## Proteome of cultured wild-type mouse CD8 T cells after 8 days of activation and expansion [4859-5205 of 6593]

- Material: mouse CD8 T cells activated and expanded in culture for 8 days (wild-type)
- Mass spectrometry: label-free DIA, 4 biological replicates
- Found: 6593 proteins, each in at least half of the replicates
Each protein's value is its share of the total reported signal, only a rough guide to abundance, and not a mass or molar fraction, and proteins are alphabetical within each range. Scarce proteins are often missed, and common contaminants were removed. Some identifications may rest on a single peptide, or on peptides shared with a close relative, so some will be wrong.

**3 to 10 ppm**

| Gene | Protein name |
| --- | --- |
| Abca7 | ATP-binding cassette sub-family A member 7 |
| Abhd6 | Monoacylglycerol lipase ABHD6 |
| Acd | Adrenocortical dysplasia protein |
| Adam17 | Disintegrin and metalloproteinase domain-containing protein 17 |
| Adam19 | Disintegrin and metalloproteinase domain-containing protein 19 |
| Adck1 | AarF domain-containing protein kinase 1 |
| Agpat4 | 1-acyl-sn-glycerol-3-phosphate acyltransferase delta |
| Akap1 | A-kinase anchor protein 1, mitochondrial |
| Akr1b7 | Aldo-keto reductase family 1 member B7 |
| Alg3 | Dol-P-Man:Man(5)GlcNAc(2)-PP-Dol alpha-1,3-mannosyltransferase |
| Als2 | Alsin |
| Amacr | Alpha-methylacyl-CoA racemase |
| Angel2 | Protein angel homolog 2 |
| Ankmy2 | Ankyrin repeat and MYND domain-containing protein 2 |
| Ankrd10 | Ankyrin repeat domain-containing protein 10 |
| Ano2 | Anoctamin-2 |
| Aplp2 | Amyloid beta precursor like protein 2 |
| Arfrp1 | ADP-ribosylation factor-related protein 1 |
| Arhgap10 | Rho GTPase-activating protein 10 |
| Arid3a | AT-rich interactive domain-containing protein 3A |
| Arl14ep | ARL14 effector protein |
| Armh3 | Armadillo-like helical domain-containing protein 3 |
| Armt1 | Damage-control phosphatase ARMT1 |
| Arsa | Arylsulfatase A |
| Ascc1 | Activating signal cointegrator 1 complex subunit 1 |
| Atp10a | Phospholipid-transporting ATPase VA |
| Avil | Advillin |
| B3galt6 | Beta-1,3-galactosyltransferase 6 |
| B3gat3 | Galactosylgalactosylxylosylprotein 3-beta-glucuronosyltransferase 3 |
| Banp | Protein BANP |
| Bicra | BRD4-interacting chromatin-remodeling complex-associated protein |
| Bloc1s1 | Biogenesis of lysosome-related organelles complex 1 subunit 1 |
| Bloc1s5 | Biogenesis of lysosome-related organelles complex 1 subunit 5 |
| Bphl | Serine hydrolase BPHL |
| Brap | BRCA1-associated protein |
| Brca1 | Breast cancer type 1 susceptibility protein homolog |
| Brf1 | Transcription factor IIIB 90 kDa subunit |
| Bsdc1 | BSD domain-containing protein 1 |
| C1galt1c1 | C1GALT1-specific chaperone 1 |
| Camk1d | Calcium/calmodulin-dependent protein kinase type 1D |
| Card19 | Caspase recruitment domain-containing protein 19 |
| Casc3 | Protein CASC3 |
| Ccdc134 | Coiled-coil domain-containing protein 134 |
| Ccnb2 | G2/mitotic-specific cyclin-B2 |
| Ccnl1 | Cyclin-L1 |
| Ccr5 | C-C chemokine receptor type 5 |
| Cd27 | CD27 antigen |
| Cdc27 | Cell division cycle protein 27 homolog |
| Cdc37l1 | Hsp90 co-chaperone Cdc37-like 1 |
| Cdin1 | CDAN1-interacting nuclease 1 |
| Cdk10 | Cyclin-dependent kinase 10 |
| Cep152 | Centrosomal protein of 152 kDa |
| Cep43 | Centrosomal protein 43 |
| Cep72 | Centrosomal protein of 72 kDa |
| Cers4 | Ceramide synthase 4 |
| Cfap36 | Cilia- and flagella-associated protein 36 |
| Chek1 | Serine/threonine-protein kinase Chk1 |
| Chkb | Choline/ethanolamine kinase |
| Chsy1 | Chondroitin sulfate synthase 1 |
| Churc1 | Protein Churchill |
| Cisd3 | CDGSH iron-sulfur domain-containing protein 3, mitochondrial |
| Ckap2 | Cytoskeleton-associated protein 2 |
| Cmc1 | COX assembly mitochondrial protein homolog |
| Cmya5 | Cardiomyopathy-associated protein 5 |
| Cog8 | Conserved oligomeric Golgi complex subunit 8 |
| Commd10 | COMM domain-containing protein 10 |
| Coq5 | 2-methoxy-6-polyprenyl-1,4-benzoquinol methylase, mitochondrial |
| Cpped1 | Serine/threonine-protein phosphatase CPPED1 |
| Cracr2a | EF-hand calcium-binding domain-containing protein 4B |
| Cradd | Death domain-containing protein CRADD |
| Crtc2 | CREB-regulated transcription coactivator 2 |
| Crtc3 | CREB-regulated transcription coactivator 3 |
| Ctnna1 | Catenin alpha-1 |
| Ctu1 | Cytoplasmic tRNA 2-thiolation protein 1 |
| Custos | Protein CUSTOS |
| Cuta | Protein CutA |
| D17h6s53e | Uncharacterized protein C6orf47 homolog |
| D8Ertd738e | Leydig cell tumor 10 kDa protein homolog |
| Dcaf11 | DDB1- and CUL4-associated factor 11 |
| Dennd1c | DENN domain-containing protein 1C |
| Dicer1 | Endoribonuclease Dicer |
| Dis3l | DIS3-like exonuclease 1 |
| Dnajb4 | DnaJ homolog subfamily B member 4 |
| Dnajc21 | DnaJ homolog subfamily C member 21 |
| Dnase2 | Deoxyribonuclease-2-alpha |
| DSCC1 | Sister chromatid cohesion protein DCC1 |
| Dtnbp1 | Dysbindin |
| Dusp11 | RNA/RNP complex-1-interacting phosphatase |
| Dym | Dymeclin |
| Eef1akmt4 | EEF1A lysine methyltransferase 4 |
| Eef2k | Eukaryotic elongation factor 2 kinase |
| Ehbp1l1 | EH domain-binding protein 1-like protein 1 |
| Elf2 | ETS-related transcription factor Elf-2 |
| Elof1 | Transcription elongation factor 1 homolog |
| Elovl1 | Very long chain fatty acid elongase 1 |
| Ercc1 | DNA excision repair protein ERCC-1 |
| Erlec1 | Endoplasmic reticulum lectin 1 |
| Ero1b | ERO1-like protein beta |
| Esco2 | N-acetyltransferase ESCO2 |
| Ess2 | Splicing factor ESS-2 homolog |
| Fam111a | Serine protease FAM111A |
| Fam3a | Protein FAM3A |
| Fam91a1 | Protein FAM91A1 |
| Fanca | Fanconi anemia group A protein homolog |
| Fbxo38 | F-box only protein 38 |
| Fdx2 | Ferredoxin-2, mitochondrial |
| Fech | Ferrochelatase, mitochondrial |
| Fignl1 | Fidgetin-like protein 1 |
| Fmo5 | Flavin-containing monooxygenase 5 |
| Foxo3 | Forkhead box protein O3 |
| Fundc1 | FUN14 domain-containing protein 1 |
| Fut11 | GDP-fucose protein O-fucosyltransferase 4 |
| Gabarapl1 | Gamma-aminobutyric acid receptor-associated protein-like 1 |
| Gcfc2 | Intron Large complex component GCFC2 |
| Gemin7 | Gem-associated protein 7 |
| Gle1 | mRNA export factor GLE1 |
| Gnptab | N-acetylglucosamine-1-phosphotransferase subunits alpha/beta |
| Golga4 | Golgin subfamily A member 4 |
| Golim4 | Golgi integral membrane protein 4 |
| Gpn3 | GPN-loop GTPase 3 |
| Gpr132 | Probable G-protein coupled receptor 132 |
| Grn | Progranulin |
| Gstcd | Glutathione S-transferase C-terminal domain-containing protein |
| Gzmk | Granzyme K |
| H1-6 | Histone H1t |
| Haao | 3-hydroxyanthranilate 3,4-dioxygenase |
| Hs1bp3 | HCLS1-binding protein 3 |
| Ift27 | Intraflagellar transport protein 27 homolog |
| Il22ra1 | Interleukin-22 receptor subunit alpha-1 |
| Impact | Protein IMPACT |
| Ints15 | Integrator complex subunit 15 |
| Ip6k1 | Inositol hexakisphosphate kinase 1 |
| Itfg2 | KICSTOR complex protein ITFG2 |
| Itga2 | Integrin alpha-2 |
| Itga4 | Integrin alpha-4 |
| Jak2 | Tyrosine-protein kinase JAK2 |
| Kat2a | Histone acetyltransferase KAT2A |
| Kif18b/Kif18a | Kinesin-like protein KIF18B |
| Klc4 | Kinesin light chain 4 |
| L1cam | Neural cell adhesion molecule L1 |
| Lbh | Protein LBH |
| Lclat1 | Lysocardiolipin acyltransferase 1 |
| Ldhb | L-lactate dehydrogenase B chain |
| Letmd1 | LETM1 domain-containing protein 1 |
| Lin54 | Protein lin-54 homolog |
| Llgl1 | Lethal(2) giant larvae protein homolog 1 |
| Lman2l | VIP36-like protein |
| Lmtk2 | Serine/threonine-protein kinase LMTK2 |
| Lrrc7 | Leucine-rich repeat-containing protein 7 |
| Lyn | Tyrosine-protein kinase Lyn |
| Map3k7 | Mitogen-activated protein kinase kinase kinase 7 |
| Mapk12 | Mitogen-activated protein kinase 12 |
| Mapk7 | Mitogen-activated protein kinase 7 |
| Marcks | Myristoylated alanine-rich C-kinase substrate |
| Mboat7 | Membrane-bound acylglycerophosphatidylinositol O-acyltransferase MBOAT7 |
| Mcu | Calcium uniporter protein, mitochondrial |
| Med22 | Mediator of RNA polymerase II transcription subunit 22 |
| Med27 | Mediator of RNA polymerase II transcription subunit 27 |
| Med4 | Mediator of RNA polymerase II transcription subunit 4 |
| Med6 | Mediator of RNA polymerase II transcription subunit 6 |
| Med8 | Mediator of RNA polymerase II transcription subunit 8 |
| Mettl14 | N(6)-adenosine-methyltransferase non-catalytic subunit METTL14 |
| Mfn1 | Mitofusin-1 |
| Mgat5 | Alpha-1,6-mannosylglycoprotein 6-beta-N-acetylglucosaminyltransferase A |
| Mgme1 | Mitochondrial genome maintenance exonuclease 1 |
| Mib1 | E3 ubiquitin-protein ligase MIB1 |
| Mief1 | Mitochondrial dynamics protein MID51 |
| Mindy3 | Ubiquitin carboxyl-terminal hydrolase MINDY-3 |
| Mink1 | Misshapen-like kinase 1 |
| Mipep | Mitochondrial intermediate peptidase |
| Mmgt2 | Membrane magnesium transporter 2 |
| Mnt | Max-binding protein MNT |
| Morc2a | ATPase MORC2A |
| Mplkip | M-phase-specific PLK1-interacting protein |
| Mrm3 | rRNA methyltransferase 3, mitochondrial |
| Mrps18c | Small ribosomal subunit protein bS18m |
| Ms4a6b | Membrane-spanning 4-domains subfamily A member 6B |
| Msl2 | E3 ubiquitin-protein ligase MSL2 |
| mt-Nd3 | NADH-ubiquinone oxidoreductase chain 3 |
| Mtmr14 | Phosphatidylinositol-3,5-bisphosphate 3-phosphatase MTMR14 |
| Mtrf1l | Peptide chain release factor 1-like, mitochondrial |
| N4bp1 | NEDD4-binding protein 1 |
| Naa40 | N-alpha-acetyltransferase 40 |
| Nab2 | NGFI-A-binding protein 2 |
| Naf1 | H/ACA ribonucleoprotein complex non-core subunit NAF1 |
| Nde1 | Nuclear distribution protein nudE homolog 1 |
| Nedd4l | E3 ubiquitin-protein ligase NEDD4-like |
| Nedd9 | Enhancer of filamentation 1 |
| Nr2c2ap | Nuclear receptor 2C2-associated protein |
| Nrbf2 | Nuclear receptor-binding factor 2 |
| Nrde2 | Nuclear exosome regulator NRDE2 |
| Nsrp1 | Nuclear speckle splicing regulatory protein 1 |
| Nsun4 | 5-cytosine rRNA methyltransferase NSUN4 |
| Ntaq1 | Protein N-terminal glutamine amidohydrolase |
| Nufip1 | FMR1-interacting protein NUFIP1 |
| Nxt1 | NTF2-related export protein 1 |
| Optn | Optineurin |
| Osbpl11 | Oxysterol-binding protein-related protein 11 |
| Oxnad1 | Oxidoreductase NAD-binding domain-containing protein 1 |
| Pan2 | PAN2-PAN3 deadenylation complex catalytic subunit Pan2 |
| Pars2 | Probable proline--tRNA ligase, mitochondrial |
| Pced1b | PC-esterase domain-containing protein 1B |
| Pdp1 | [Pyruvate dehydrogenase [acetyl-transferring]]-phosphatase 1, mitochondrial |
| Pdzd8 | PDZ domain-containing protein 8 |
| Pex5 | Peroxisomal targeting signal 1 receptor |
| Pex6 | Peroxisomal ATPase PEX6 |
| Pgghg | Protein-glucosylgalactosylhydroxylysine glucosidase |
| Pggt1b | Geranylgeranyl transferase type-1 subunit beta |
| Pgs1 | CDP-diacylglycerol--glycerol-3-phosphate 3-phosphatidyltransferase, mitochondrial |
| Phf14 | PHD finger protein 14 |
| Phf19 | PHD finger protein 19 |
| Phykpl | 5-phosphohydroxy-L-lysine phospho-lyase |
| Pitpnm1 | Membrane-associated phosphatidylinositol transfer protein 1 |
| Plekhm1 | Pleckstrin homology domain-containing family M member 1 |
| Polr3f | DNA-directed RNA polymerase III subunit RPC6 |
| Polr3k | DNA-directed RNA polymerase III subunit RPC10 |
| Ppfia2 | Liprin-alpha-2 |
| Ppip5k1/Ppip5k2 | Inositol hexakisphosphate and diphosphoinositol-pentakisphosphate kinase 1 |
| Prkd3 | Serine/threonine-protein kinase D3 |
| Prl7c1 | Prolactin-7C1 |
| Prr14 | Proline-rich protein 14 |
| Prrc2b | Protein PRRC2B |
| Psen1/Psen2 | Presenilin-1 |
| Psrc1 | Proline/serine-rich coiled-coil protein 1 |
| Ptdss1 | Phosphatidylserine synthase 1 |
| Ptgr1 | Prostaglandin reductase 1 |
| Pus7l | Pseudouridylate synthase PUS7L |
| Q91V76 | Ester hydrolase C11orf54 homolog |
| Rab24 | Ras-related protein Rab-24 |
| Rabep1 | Rab GTPase-binding effector protein 1 |
| Rabl3 | Rab-like protein 3 |
| Rad17 | Cell cycle checkpoint protein RAD17 |
| Raf1 | RAF proto-oncogene serine/threonine-protein kinase |
| Rbl2 | Retinoblastoma-like protein 2 |
| Rbm15b | Putative RNA-binding protein 15B |
| Rbm44 | RNA-binding protein 44 |
| Rbm45 | RNA-binding protein 45 |
| Rcn2 | Reticulocalbin-2 |
| Rcor3/Rcor1 | REST corepressor 3 |
| Rdh12 | Retinol dehydrogenase 12 |
| Rdh13 | Retinol dehydrogenase 13 |
| Rfxap | Regulatory factor X-associated protein |
| Rgs18 | Regulator of G-protein signaling 18 |
| Rictor | Rapamycin-insensitive companion of mTOR |
| Riok2 | Serine/threonine-protein kinase RIO2 |
| Rlim | E3 ubiquitin-protein ligase RLIM |
| Rnf181 | E3 ubiquitin-protein ligase RNF181 |
| Rpain | RPA-interacting protein |
| Rps6kb2 | Ribosomal protein S6 kinase beta-2 |
| Rpusd2 | Pseudouridylate synthase RPUSD2 |
| Rpusd4 | Pseudouridylate synthase RPUSD4, mitochondrial |
| Rufy3 | Protein RUFY3 |
| Scap | Sterol regulatory element-binding protein cleavage-activating protein |
| Scin | Scinderin |
| Scml4 | Sex comb on midleg-like protein 4 |
| Scyl3 | Protein-associating with the carboxyl-terminal domain of ezrin |
| Sde2 | Splicing regulator SDE2 |
| Sdf2 | Stromal cell-derived factor 2 |
| Sdhaf2 | Succinate dehydrogenase assembly factor 2, mitochondrial |
| Serinc1 | Serine incorporator 1 |
| Sft2d2 | Vesicle transport protein SFT2B |
| Sft2d3 | Vesicle transport protein SFT2C |
| Skap2 | Src kinase-associated phosphoprotein 2 |
| Sla | Src-like-adapter |
| Slamf7 | SLAM family member 7 |
| Slc15a4 | Solute carrier family 15 member 4 |
| Slc25a32 | Solute carrier family 25 member 32 |
| Slc30a5 | Proton-coupled zinc antiporter SLC30A5 |
| Slc35f2 | Solute carrier family 35 member F2 |
| Slc38a2 | Sodium-coupled neutral amino acid symporter 2 |
| Slco3a1 | Solute carrier organic anion transporter family member 3A1 |
| Slmap | Sarcolemmal membrane-associated protein |
| Smad4 | Mothers against decapentaplegic homolog 4 |
| Smg8 | Nonsense-mediated mRNA decay factor SMG8 |
| Sntb1 | Beta-1-syntrophin |
| Soat2 | Sterol O-acyltransferase 2 |
| Sos2 | Son of sevenless homolog 2 |
| Specc1 | Cytospin-B |
| Spen | Msx2-interacting protein |
| Spns1 | Protein spinster homolog 1 |
| Spryd7 | SPRY domain-containing protein 7 |
| Srfbp1 | Serum response factor-binding protein 1 |
| St3gal6 | Type 2 lactosamine alpha-2,3-sialyltransferase |
| St8sia4 | CMP-N-acetylneuraminate-poly-alpha-2,8-sialyltransferase |
| Strada | STE20-related kinase adapter protein alpha |
| Stx18 | Syntaxin-18 |
| Sugp2 | SURP and G-patch domain-containing protein 2 |
| Sumf1 | Formylglycine-generating enzyme |
| Susd6 | Sushi domain-containing protein 6 |
| Syne2 | Nesprin-2 |
| Tab1 | TGF-beta-activated kinase 1 and MAP3K7-binding protein 1 |
| Tacc3 | Transforming acidic coiled-coil-containing protein 3 |
| Taf4b | Transcription initiation factor TFIID subunit 4B |
| Tbc1d25 | TBC1 domain family member 25 |
| Tdg | G/T mismatch-specific thymine DNA glycosylase |
| Tdp2 | Tyrosyl-DNA phosphodiesterase 2 |
| Terf1 | Telomeric repeat-binding factor 1 |
| Terf2ip | Telomeric repeat-binding factor 2-interacting protein 1 |
| Tfb1m | Dimethyladenosine transferase 1, mitochondrial |
| Tfeb | Transcription factor EB |
| Tjp1 | Tight junction protein 1 |
| Tmem167b | Protein kish-B |
| Tmem168 | Transmembrane protein 168 |
| Tmem186 | Transmembrane protein 186 |
| Tmem230 | Transmembrane protein 230 |
| Tmem237 | Transmembrane protein 237 |
| Tmem63a | Mechanosensitive cation channel TMEM63A |
| Tmem71 | Transmembrane protein 71 |
| Tmlhe | Trimethyllysine dioxygenase, mitochondrial |
| Topbp1 | DNA topoisomerase 2-binding protein 1 |
| Tpm2/Sestd1 | Tropomyosin beta chain |
| Tpst2 | Protein-tyrosine sulfotransferase 2 |
| Traf3ip2 | E3 ubiquitin ligase TRAF3IP2 |
| Trim65 | E3 ubiquitin-protein ligase TRIM65 |
| Tsc2 | Tuberin |
| Tsen54 | tRNA-splicing endonuclease subunit Sen54 |
| Tspan14 | Tetraspanin-14 |
| Ttc27 | Tetratricopeptide repeat protein 27 |
| Ttc39c | Tetratricopeptide repeat protein 39C |
| Ttf1 | Transcription termination factor 1 |
| Tusc3 | Dolichyl-diphosphooligosaccharide--protein glycosyltransferase subunit TUSC3 |
| Txndc9 | Thioredoxin domain-containing protein 9 |
| Tyw1 | S-adenosyl-L-methionine-dependent tRNA 4-demethylwyosine synthase TYW1 |
| Ube2s | Ubiquitin-conjugating enzyme E2 S |
| Ubp1 | Upstream-binding protein 1 |
| Ufsp2 | Ufm1-specific protease 2 |
| Uqcc4 | Ubiquinol-cytochrome c reductase complex assembly factor 4 |
| Usf1/Usf2 | Upstream stimulatory factor 1 |
| Usp38 | Ubiquitin carboxyl-terminal hydrolase 38 |
| Uxt | Protein UXT |
| Vav3 | Guanine nucleotide exchange factor VAV3 |
| Vps26c | Vacuolar protein sorting-associated protein 26C |
| Wdr13 | WD repeat-containing protein 13 |
| Wdr45b | WD repeat domain phosphoinositide-interacting protein 3 |
| Xkr5 | XK-related protein 5 |
| Xxylt1 | Xyloside xylosyltransferase 1 |
| Yrdc | Threonylcarbamoyl-AMP synthase |
| Zbtb1 | Zinc finger and BTB domain-containing protein 1 |
| Zcchc10 | Zinc finger CCHC domain-containing protein 10 |
| Zcchc17 | Zinc finger CCHC domain-containing protein 17 |
| Zfp809 | Zinc finger protein 809 |
| Zmiz2 | Zinc finger MIZ domain-containing protein 2 |
| Zmym2 | Zinc finger MYM-type protein 2 |
| Znf280d | Zinc finger protein 280D |
| Znf511 | Zinc finger protein 511 |
| Znf865 | Zinc finger protein 865 |
| Zyg11b | Protein zyg-11 homolog B |